NCOR1 (Nuclear receptor corepressor 1) in Sus scrofa

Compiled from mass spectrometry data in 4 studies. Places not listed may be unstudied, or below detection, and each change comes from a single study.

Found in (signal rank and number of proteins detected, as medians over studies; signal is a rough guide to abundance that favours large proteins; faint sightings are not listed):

granulosa cells | no. 2000 of 4300 (1 study)
pancreas | no. 2900 of 6500 (2 studies, 2100 to 3700)
pancreatic ductal organoids | no. 4200 of 8300 (1 study)